Kidney versus liver: crosslinked nuclear lysate proteins in mouse at ZT7 (rows 1–267 of 3214)

Kidney and liver were collected from C57BL/6N mice at ZT7, seven hours after lights-on, when CLOCK/BMAL1 binding to chromatin peaks in liver. Tissues were crosslinked with formaldehyde, and nuclei were isolated, lysed and sonicated as input for chromatin immunoprecipitation of the clock factors.

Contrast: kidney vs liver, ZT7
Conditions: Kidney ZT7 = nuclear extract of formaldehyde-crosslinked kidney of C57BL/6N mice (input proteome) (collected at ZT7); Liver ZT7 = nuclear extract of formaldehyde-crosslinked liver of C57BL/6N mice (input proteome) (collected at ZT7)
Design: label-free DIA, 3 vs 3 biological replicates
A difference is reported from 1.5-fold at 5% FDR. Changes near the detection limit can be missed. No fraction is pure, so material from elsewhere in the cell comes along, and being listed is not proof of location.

Of 6821 proteins compared, 1682 were higher and 1532 lower in “Kidney ZT7” than in “Liver ZT7”.

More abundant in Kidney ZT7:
Acsm2 Acyl-coenzyme A synthetase ACSM2, mitochondrial [Q8K0L3] — 290-fold, 3/3 agree
Gpx3 Glutathione peroxidase 3 [P46412] — 140-fold, 3/3 agree
Alpl Alkaline phosphatase, tissue-nonspecific isozyme [P09242] — 90-fold, 3/3 agree
Cryab Alpha-crystallin B chain [P23927] — 83-fold, 3/3 agree
Gatm Glycine amidinotransferase, mitochondrial [Q9D964] — 80-fold, 3/3 agree
Fhl2 Four and a half LIM domains protein 2 [O70433] — 69-fold, 3/3 agree
Ndrg1 Protein NDRG1 [Q62433] — 59-fold, 3/3 agree
Atpif1 Isoform of O35143, ATP synthase F1 subunit epsilon [E9PV44] — 56-fold, 3/3 agree
Mapt Microtubule-associated protein tau [P10637] — 46-fold, 3/3 agree
Dnajc12 DnaJ homolog subfamily C member 12 [Q9R022] — 44-fold, 3/3 agree
Oxct1 Succinyl-CoA:3-ketoacid coenzyme A transferase 1, mitochondrial [Q9D0K2] — 42-fold, 3/3 agree
Agrn Agrin [A2ASQ1] — 41-fold, 3/3 agree
Dmtn Dematin [Q9WV69] — 39-fold, 3/3 agree
Cryl1 Lambda-crystallin homolog [Q99KP3] — 38-fold, 3/3 agree
Pdlim2 PDZ and LIM domain protein 2 [Q8R1G6] — 37-fold, 3/3 agree
Ezr Ezrin [P26040] — 35-fold, 3/3 agree
Nudt19 Acyl-coenzyme A diphosphatase NUDT19 [P11930] — 34-fold, 3/3 agree
Dab2 Disabled homolog 2 [P98078] — 30-fold, 3/3 agree
Epb41l3 Band 4.1-like protein 3 [Q9WV92] — 30-fold, 3/3 agree
Lad1 Ladinin-1 [P57016] — 29-fold, 3/3 agree
Itga3 Integrin alpha-3 [Q62470] — 26-fold, 3/3 agree
Mturn Maturin [Q8CGA4] — 25-fold, 3/3 agree
Agps Alkyldihydroxyacetonephosphate synthase, peroxisomal [Q8C0I1] — 25-fold, 3/3 agree
Stx3 Syntaxin-3 [Q64704] — 23-fold, 3/3 agree
Lama5 Laminin subunit alpha-5 [Q61001] — 22-fold, 3/3 agree
Nid1 Nidogen-1 [P10493] — 21-fold, 3/3 agree
Acy3 N-acyl-aromatic-L-amino acid amidohydrolase (carboxylate-forming) [Q91XE4] — 21-fold, 3/3 agree
Itga6 Integrin alpha-6 [Q61739] — 21-fold, 3/3 agree
Cyp4b1 Cytochrome P450 4B1 [Q64462] — 20-fold, 3/3 agree
Lamc1 Laminin subunit gamma-1 [P02468] — 20-fold, 3/3 agree
Gls Glutaminase kidney isoform, mitochondrial [D3Z7P3] — 20-fold, 3/3 agree
Atp6v1f V-type proton ATPase subunit F [Q9D1K2] — 19-fold, 3/3 agree
Rpgr X-linked retinitis pigmentosa GTPase regulator [Q9R0X5] — 19-fold, 3/3 agree
Cda Cytidine deaminase [P56389] — 18-fold, 3/3 agree
Hao2 2-Hydroxyacid oxidase 2 [Q9NYQ2] — 18-fold, 3/3 agree
Slc3a1 Amino acid transporter heavy chain SLC3A1 [Q91WV7] — 18-fold, 3/3 agree
Ckmt1 Creatine kinase U-type, mitochondrial [P30275] — 18-fold, 3/3 agree
Phgdh D-3-phosphoglycerate dehydrogenase [Q61753] — 16-fold, 3/3 agree
Atp6v1g1 V-type proton ATPase subunit G 1 [Q9CR51] — 16-fold, 3/3 agree
Myl6b Myosin light chain 6B [Q8CI43] — 15-fold, 3/3 agree
Atp6v1a V-type proton ATPase catalytic subunit A [P50516] — 15-fold, 3/3 agree
Atp6v1d V-type proton ATPase subunit D [P57746] — 15-fold, 3/3 agree
Akr1a1 Aldo-keto reductase family 1 member A1 [Q9JII6] — 15-fold, 3/3 agree
Csrp2 Cysteine and glycine-rich protein 2 [P97314] — 15-fold, 3/3 agree
Neu1 Sialidase-1 [O35657] — 15-fold, 3/3 agree
Epb41l1 Band 4.1-like protein 1 [Q9Z2H5] — 15-fold, 3/3 agree
Gsta2 Glutathione S-transferase A2 [P10648] — 15-fold, 3/3 agree
Zfp185 Isoform of Q62394, Zinc finger protein 185 [A2BI37] — 15-fold, 3/3 agree
Tnfaip8 Tumor necrosis factor alpha-induced protein 8 [Q921Z5] — 14-fold, 3/3 agree
Lamb1 Laminin subunit beta-1 [P02469] — 14-fold, 3/3 agree
Slc3a2 Amino acid transporter heavy chain SLC3A2 [P10852] — 14-fold, 3/3 agree
Atp6v0c V-type proton ATPase 16 kDa proteolipid subunit c [P63082] — 14-fold, 3/3 agree
Usp2 Ubiquitin carboxyl-terminal hydrolase 2 [O88623] — 14-fold, 3/3 agree
Atp6v1e1 V-type proton ATPase subunit E 1 [P50518] — 14-fold, 3/3 agree
Krt7 Keratin, type II cytoskeletal 7 [Q9DCV7] — 14-fold, 3/3 agree
Mpv17l Mpv17-like protein [Q99MS3] — 13-fold, 3/3 agree
Retn Resistin [Q99P87] — 13-fold, 3/3 agree
Chchd6 MICOS complex subunit Mic25 [Q91VN4] — 13-fold, 3/3 agree
Tagln Transgelin [P37804] — 13-fold, 3/3 agree
Acox3 Peroxisomal acyl-coenzyme A oxidase 3 [Q9EPL9] — 13-fold, 3/3 agree
S100a11 Protein S100-A11 [P50543] — 13-fold, 3/3 agree
Hmgn3 High mobility group nucleosome-binding domain-containing protein 3 [Q9DCB1] — 12-fold, 3/3 agree
Tpm2 Tropomyosin beta chain [P58774] — 12-fold, 3/3 agree
Blnk B-cell linker protein [Q9QUN3] — 12-fold, 3/3 agree
S100a6 Protein S100-A6 [P14069] — 12-fold, 3/3 agree
Podxl Podocalyxin [Q9R0M4] — 12-fold, 3/3 agree

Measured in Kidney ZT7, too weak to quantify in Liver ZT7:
Tinag Tubulo-interstitial nephritis antigen [Q9WUR0] — 3/3 replicates
Mep1a Meprin A subunit alpha [P28825] — 3/3 replicates
Cdh16 Cadherin-16 [O88338] — 3/3 replicates
Vil1 Villin-1 [Q62468] — 3/3 replicates
Slc12a1 Solute carrier family 12 member 1 [P55014] — 3/3 replicates
Nccrp1 F-box only protein 50 [G3X9C2] — 3/3 replicates
Ggt1 Glutathione hydrolase 1 proenzyme [Q60928] — 3/3 replicates
Bcat2 Branched-chain-amino-acid aminotransferase, mitochondrial [O35855] — 3/3 replicates
Eci3 Enoyl-CoA delta isomerase 3, peroxisomal [Q78JN3] — 3/3 replicates
Mep1b Meprin A subunit beta [Q61847] — 3/3 replicates
Amn Protein amnionless [Q99JB7] — 3/3 replicates
Fxyd2 Sodium/potassium-transporting ATPase subunit gamma [Q04646] — 3/3 replicates
Cltrn Collectrin [Q9ESG4] — 3/3 replicates
Acss1 Acetyl-coenzyme A synthetase 2-like, mitochondrial [Q99NB1] — 3/3 replicates
S100g Protein S100-G [P97816] — 3/3 replicates
Atp6v1g3 V-type proton ATPase subunit G 3 [Q8BMC1] — 3/3 replicates
Miox Inositol oxygenase [Q9QXN5] — 3/3 replicates
Clic5 Chloride intracellular channel protein 5 [Q8BXK9] — 3/3 replicates
Gm11992 Uncharacterized protein C7orf57 homolog [Q5SS90] — 3/3 replicates
Lyz2 Lysozyme C-2 [P08905] — 3/3 replicates
Pdzk1ip1 PDZK1-interacting protein 1 [Q9CQH0] — 3/3 replicates
Slc34a1 Sodium-dependent phosphate transport protein 2A [Q60825] — 3/3 replicates
Atp6v1b1 V-type proton ATPase subunit B, kidney isoform [Q91YH6] — 3/3 replicates
Slc5a2 Sodium/glucose cotransporter 2 [Q923I7] — 3/3 replicates
Pgam2 Phosphoglycerate mutase 2 [O70250] — 3/3 replicates
Bsnd Barttin [Q8VIM4] — 3/3 replicates
Folr1 Folate receptor alpha [P35846] — 3/3 replicates
Ren1 Renin-1 [P06281] — 3/3 replicates
Aif1l Allograft inflammatory factor 1-like [Q9EQX4] — 3/3 replicates
Pdk3 [Pyruvate dehydrogenase (acetyl-transferring)] kinase isozyme 3, mitochondrial [Q922H2] — 3/3 replicates
Plin1 Perilipin-1 [Q8CGN5] — 3/3 replicates
Atp6v1c2 V-type proton ATPase subunit C 2 [Q99L60] — 3/3 replicates
Myo15b Myosin XVB [I7HPW8] — 3/3 replicates
Sh3bgrl3 SH3 domain-binding glutamic acid-rich-like protein 3 [Q91VW3] — 3/3 replicates
Ca4 Carbonic anhydrase 4 [Q64444] — 3/3 replicates
Erbb2 Receptor tyrosine-protein kinase erbB-2 [P70424] — 3/3 replicates
Nebl LIM zinc-binding domain-containing Nebulette [Q9DC07] — 3/3 replicates
Mfap2 Microfibrillar-associated protein 2 [P55002] — 3/3 replicates
Slc12a3 Solute carrier family 12 member 3 [P59158] — 3/3 replicates
Svs5 Seminal vesicle secretory protein 5 [P30933] — 3/3 replicates
Slc9a3 Sodium/hydrogen exchanger 3 [G3X939] — 3/3 replicates
Slc22a12 Solute carrier family 22 member 12 [Q8CFZ5] — 3/3 replicates
Anxa13 Annexin A13 [Q99JG3] — 3/3 replicates
Ush1c Harmonin [Q9ES64] — 3/3 replicates
Lrrc1 Leucine-rich repeat-containing protein 1 [Q80VQ1] — 3/3 replicates
Ntn4 Netrin-4 [Q9JI33] — 3/3 replicates
Vwa1 von Willebrand factor A domain-containing protein 1 [Q8R2Z5] — 3/3 replicates
Plxdc2 Plexin domain-containing protein 2 [Q9DC11] — 3/3 replicates
Enah Protein enabled homolog [Q03173] — 3/3 replicates
Tacstd2 Tumor-associated calcium signal transducer 2 [Q8BGV3] — 3/3 replicates
Ppp1r1a Protein phosphatase 1 regulatory subunit 1A [Q9ERT9] — 3/3 replicates
Pak1 Serine/threonine-protein kinase PAK 1 [O88643] — 3/3 replicates
Fam151a Protein FAM151A [Q8QZW3] — 3/3 replicates
Umod Uromodulin [Q91X17] — 3/3 replicates
Gltp Glycolipid transfer protein [Q9JL62] — 3/3 replicates
Emx1 Homeobox protein EMX1 [Q04742] — 3/3 replicates
Prr15l Proline-rich protein 15-like protein [Q8JZM2] — 3/3 replicates
Pax8 Paired box protein Pax-8 [Q00288] — 3/3 replicates
Sfrp1 Secreted frizzled-related protein 1 [Q8C4U3] — 3/3 replicates
Ca12 Carbonic anhydrase 12 [Q8CI85] — 3/3 replicates
Cpm Carboxypeptidase M [Q80V42] — 3/3 replicates
Ly6c1 Lymphocyte antigen 6C1 [P0CW02] — 3/3 replicates
Svs3a Seminal vesicle secretory protein 3A [F2Z472] — 3/3 replicates
Sh3gl2 Endophilin-A1 [Q62420] — 3/3 replicates
Akr1b10 Aldo-keto reductase family 1, member B10 (aldose reductase) [G5E895] — 3/3 replicates
P4ha2 Prolyl 4-hydroxylase subunit alpha-2 [Q60716] — 3/3 replicates
Aspa Aspartoacylase [Q8R3P0] — 3/3 replicates

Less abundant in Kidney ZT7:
Cyp2c54 Cytochrome P450 2C54 [Q6XVG2] — 490-fold, 2/2 agree
Cps1 Carbamoyl-phosphate synthase [ammonia], mitochondrial [Q8C196] — 410-fold, 3/3 agree
Fabp1 Fatty acid-binding protein, liver [P12710] — 340-fold, 3/3 agree
Uox Uricase [P25688] — 280-fold, 3/3 agree
Gnmt Glycine N-methyltransferase [Q9QXF8] — 140-fold, 3/3 agree
Cyp2a12 Cytochrome P450 2A12 [P56593] — 110-fold, 3/3 agree
Agmat Guanidino acid hydrolase, mitochondrial [A2AS89] — 98-fold, 3/3 agree
Eppk1 Epiplakin [Q8R0W0] — 81-fold, 3/3 agree
Mgst1 Microsomal glutathione S-transferase 1 [Q91VS7] — 81-fold, 3/3 agree
Sult1a1 Sulfotransferase 1A1 [P52840] — 74-fold, 3/3 agree
Ugt2b34 UDP-glucuronosyltransferase [Q8K154] — 72-fold, 3/3 agree
Aldh1b1 Aldehyde dehydrogenase X, mitochondrial [Q9CZS1] — 62-fold, 3/3 agree
Hmgcs2 Hydroxymethylglutaryl-CoA synthase, mitochondrial [P54869] — 60-fold, 3/3 agree
Aldh1a1 Aldehyde dehydrogenase 1A1 [P24549] — 55-fold, 3/3 agree
Hsd17b2 Estradiol 17-beta-dehydrogenase 2 [P51658] — 54-fold, 3/3 agree
Hsd17b13 17-beta-hydroxysteroid dehydrogenase 13 [Q8VCR2] — 50-fold, 2/2 agree
Gjb1 Gap junction beta-1 protein [P28230] — 49-fold, 3/3 agree
Pygl Glycogen phosphorylase, liver form [Q9ET01] — 49-fold, 3/3 agree
Gys2 Glycogen [starch] synthase, liver [Q8VCB3] — 48-fold, 3/3 agree
Maob Amine oxidase [flavin-containing] B [Q8BW75] — 47-fold, 3/3 agree
Lgals9 Galectin-9 [O08573] — 40-fold, 3/3 agree
Prox1 Prospero homeobox protein 1 [P48437] — 37-fold, 2/2 agree
Akr1d1 Aldo-keto reductase family 1 member D1 [Q8VCX1] — 37-fold, 2/2 agree
Cyp2c69 Cytochrome P450, family 2, subfamily c, polypeptide 69 [E9PXC3] — 36-fold, 3/3 agree
Ttpa Alpha-tocopherol transfer protein [Q8BWP5] — 35-fold, 3/3 agree
Hpd 4-hydroxyphenylpyruvate dioxygenase [P49429] — 34-fold, 2/2 agree
Sec14l2 SEC14-like protein 2 [Q99J08] — 34-fold, 3/3 agree
Ftcd Formimidoyltransferase-cyclodeaminase [Q91XD4] — 33-fold, 3/3 agree
Acsl5 Long-chain-fatty-acid--CoA ligase 5 [Q8JZR0] — 27-fold, 3/3 agree
Scd1 Acyl-CoA desaturase 1 [P13516] — 27-fold, 3/3 agree
Etnppl Ethanolamine-phosphate phospho-lyase [Q8BWU8] — 26-fold, 3/3 agree
Hpgd 15-hydroxyprostaglandin dehydrogenase [NAD(+)] [Q8VCC1] — 26-fold, 3/3 agree
Cyp27a1 Sterol 26-hydroxylase, mitochondrial [Q9DBG1] — 25-fold, 3/3 agree
Fbxo11 F-box only protein 11 [Q7TPD1] — 25-fold, 2/2 agree
Cyp2d26 Cytochrome P450 2D26 [Q8CIM7] — 25-fold, 3/3 agree
Ggcx Vitamin K-dependent gamma-carboxylase [Q9QYC7] — 24-fold, 3/3 agree
Steap4 Metalloreductase STEAP4 [Q923B6] — 24-fold, 2/2 agree
Sc5d Lathosterol oxidase [O88822] — 23-fold, 2/2 agree
Dhcr7 7-dehydrocholesterol reductase [O88455] — 23-fold, 3/3 agree
Pfkfb1 6-phosphofructo-2-kinase/fructose-2,6-bisphosphatase 1 [P70266] — 22-fold, 2/2 agree
Acat3 Acetyl-Coenzyme A acetyltransferase 3 [Q80X81] — 22-fold, 3/3 agree
Abcc6 ATP-binding cassette sub-family C member 6 [Q9R1S7] — 22-fold, 2/2 agree
Uroc1 Urocanate hydratase [Q8VC12] — 21-fold, 3/3 agree
Fads2 Acyl-CoA 6-desaturase [Q9Z0R9] — 21-fold, 3/3 agree
Fmo5 Flavin-containing monooxygenase 5 [P97872] — 21-fold, 3/3 agree
Pon1 Serum paraoxonase/arylesterase 1 [P52430] — 20-fold, 3/3 agree
Amdhd1 Probable imidazolonepropionase [Q9DBA8] — 18-fold, 3/3 agree
Atp11c Phospholipid-transporting ATPase 11C [Q9QZW0] — 18-fold, 3/3 agree
Rdh11 Retinol dehydrogenase 11 [Q9QYF1] — 18-fold, 3/3 agree
Tmem97 Sigma intracellular receptor 2 [Q8VD00] — 18-fold, 2/2 agree
Cyp2d22 Cytochrome P450 [Q9JKY7] — 17-fold, 3/3 agree
Krt8 Keratin, type II cytoskeletal 8 [P11679] — 17-fold, 3/3 agree
Ugt2b17 UDP-glucuronosyltransferase 2B17 [P17717] — 17-fold, 3/3 agree
Gm4952 Glycine N-acyltransferase-like protein [Q5FW57] — 16-fold, 3/3 agree
Cyp2c23 Cytochrome P450 2C44 [E9Q5K4] — 16-fold, 2/2 agree
Cyp2a5 Cytochrome P450 2A5 [P20852] — 16-fold, 3/3 agree
Lgals8 Galectin-8 [Q9JL15] — 16-fold, 3/3 agree
Dsg2 Desmoglein-2 [O55111] — 16-fold, 3/3 agree
Cyp2e1 Cytochrome P450 2E1 [Q05421] — 16-fold, 3/3 agree
Nnmt Nicotinamide N-methyltransferase [O55239] — 16-fold, 3/3 agree
Prph Peripherin [P15331] — 15-fold, 3/3 agree
Cebpa CCAAT/enhancer-binding protein alpha [P53566] — 15-fold, 3/3 agree
Paqr9 Membrane progesterone receptor epsilon [Q6TCG2] — 15-fold, 2/2 agree
Mttp Microsomal triglyceride transfer protein large subunit [O08601] — 15-fold, 2/2 agree
Agl Glycogen debranching enzyme [F8VPN4] — 15-fold, 3/3 agree
Akr1c13 Aldo-keto reductase family 1 member C13 [Q8VC28] — 15-fold, 3/3 agree
Rdh7 Retinol dehydrogenase 7 [O88451] — 15-fold, 3/3 agree

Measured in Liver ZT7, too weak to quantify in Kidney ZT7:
Bhmt Betaine--homocysteine S-methyltransferase 1 [O35490] — 3/3 replicates
Cyp2c29 Cytochrome P450 2C29 [Q64458] — 3/3 replicates
Cyp1a2 Cytochrome P450 1A2 [P00186] — 3/3 replicates
Asgr1 Asialoglycoprotein receptor 1 [P34927] — 3/3 replicates
Mat1a S-adenosylmethionine synthase isoform type-1 [Q91X83] — 3/3 replicates
Cyp2c37 Cytochrome P450 2C37 [P56654] — 3/3 replicates
Ugt2a3 UDP-glucuronosyltransferase 2A3 [Q8BWQ1] — 3/3 replicates
Cyp2c50 Cytochrome P450 2C50 [Q91X77] — 3/3 replicates
Slc27a5 Long-chain fatty acid transport protein 5 [Q4LDG0] — 3/3 replicates
Cyp2c70 Cytochrome P450 2C70 [Q91W64] — 3/3 replicates
Sult2a8 Sulfotransferase 2A8 [Q8BGL3] — 3/3 replicates
Hao1 2-Hydroxyacid oxidase 1 [Q9WU19] — 3/3 replicates
Asgr2 Asialoglycoprotein receptor 2 [P24721] — 3/3 replicates
Sds L-serine dehydratase/L-threonine deaminase [Q8VBT2] — 3/3 replicates
Agxt Alanine--glyoxylate aminotransferase [O35423] — 3/3 replicates
Cyp2c38 Cytochrome P450 2C38 [P56655] — 3/3 replicates
Ugt1a9 UDP-glucuronosyltransferase 1A9 [Q62452] — 3/3 replicates
Gck Hexokinase-4 [P52792] — 3/3 replicates
Cyp8b1 7-alpha-hydroxycholest-4-en-3-one 12-alpha-hydroxylase [O88962] — 3/3 replicates
Sec14l4 SEC14-like protein 4 [Q8R0F9] — 3/3 replicates
Cyp4v2 Cytochrome P450 4V2 [Q9DBW0] — 3/3 replicates
Ces3a Carboxylesterase 3A [Q63880] — 3/3 replicates
Cyp2c68 Cytochrome P450, family 2, subfamily c, polypeptide 68 [K7N6C2] — 3/3 replicates
Urad 2-oxo-4-hydroxy-4-carboxy-5-ureidoimidazoline decarboxylase [Q283N4] — 3/3 replicates
Apol9b Apolipoprotein L 9b [Q8C7I4] — 3/3 replicates
Clec4f C-type lectin domain family 4 member F [P70194] — 3/3 replicates
Cyp2c67 Cytochrome P450, family 2, subfamily c, polypeptide 67 [Q569X9] — 3/3 replicates
Sult2a1 Sulfotransferase 2A1 [P52843] — 3/3 replicates
Adh4 All-trans-retinol dehydrogenase [NAD(+)] ADH4 [Q9QYY9] — 3/3 replicates
Tdo2 Tryptophan 2,3-dioxygenase [P48776] — 3/3 replicates
Soat2 Sterol O-acyltransferase 2 [O88908] — 3/3 replicates
Tfr2 Transferrin receptor protein 2 [Q9JKX3] — 3/3 replicates
Gch1 GTP cyclohydrolase 1 [Q05915] — 3/3 replicates
Abca6 ATP-binding cassette sub-family A member 6 [Q8K441] — 3/3 replicates
Bbox1 Gamma-butyrobetaine dioxygenase [Q924Y0] — 3/3 replicates
Eepd1 Endonuclease/exonuclease/phosphatase family domain-containing protein 1 [Q3TGW2] — 3/3 replicates
Msmo1 Methylsterol monooxygenase 1 [Q9CRA4] — 3/3 replicates
Cyp2c55 Cytochrome P450 2C55 [Q9D816] — 3/3 replicates
Adamts1 A disintegrin and metalloproteinase with thrombospondin motifs 1 [P97857] — 3/3 replicates
Cyp4f15 Isoform of Q99N18, Cyp4f15 protein [Q8VCA4] — 3/3 replicates
Sult3a1 Amine sulfotransferase [O35403] — 3/3 replicates
Gimd1 GTPase IMAP family member GIMD1 [E9PW74] — 3/3 replicates
Gstm3 Glutathione S-transferase Mu 3 [P19639] — 3/3 replicates
Ugt2b37 Isoform of P17717, UDP-glucuronosyltransferase [Q8K169] — 3/3 replicates
Akr1c20 Akr1c20 protein [Q8VC77] — 3/3 replicates
Abcg8 ATP-binding cassette sub-family G member 8 [Q9DBM0] — 3/3 replicates
Rdh16f1 Rdh16f1 readthrough, RDH16 family member 1 [E9Q9P8] — 3/3 replicates
Tbxas1 Thromboxane-A synthase [P36423] — 3/3 replicates
Csrp3 Cysteine and glycine-rich protein 3 [P50462] — 3/3 replicates
Cd1d1 Antigen-presenting glycoprotein CD1d1 [P11609] — 3/3 replicates
Selenbp2 Selenium-binding protein 2 [Q63836] — 3/3 replicates
Oasl1 2'-5'-oligoadenylate synthase-like protein 1 [Q8VI94] — 3/3 replicates
Slc7a2 Cationic amino acid transporter 2 [P18581] — 3/3 replicates
Ces2a Pyrethroid hydrolase Ces2a [Q8QZR3] — 3/3 replicates
A1bg Alpha-1B-glycoprotein [Q19LI2] — 3/3 replicates
Dennd4a DENN/MADD domain containing 4A [E9Q8V6] — 3/3 replicates
Foxa2 Hepatocyte nuclear factor 3-beta [P35583] — 3/3 replicates
Slc39a14 Metal cation symporter ZIP14 [Q75N73] — 3/3 replicates
Tlcd2 TLC domain-containing protein 2 [Q8VC26] — 3/3 replicates
Nags N-acetylglutamate synthase, mitochondrial [Q8R4H7] — 3/3 replicates
Igha Immunoglobulin heavy constant alpha [A0A0A6YXW6] — 3/3 replicates
Hsd3b5 NADPH-dependent 3-keto-steroid reductase Hsd3b5 [Q61694] — 3/3 replicates
Ugt1a6b UDP-glucuronosyltransferase [K9J7B2] — 3/3 replicates
Clec4g C-type lectin domain family 4 member G [Q8BNX1] — 3/3 replicates
Homer2 Homer protein homolog 2 [Q9QWW1] — 3/3 replicates
Etnk2 Ethanolamine kinase 2 [A7MCT6] — 3/3 replicates
Foxa1 Hepatocyte nuclear factor 3-alpha [P35582] — 3/3 replicates

Proximal-tubule proteins such as Acsm2, meprins, gamma-glutamyltransferase (Ggt1), villin and amnionless are high in kidney, together with the basement-membrane components laminin alpha-5 and nidogen-1. Liver shows its cytochrome P450s, urea-cycle enzymes, asialoglycoprotein receptors and the homeodomain transcription factor Prox1. The lysates are crude and still contain many cytoplasmic proteins.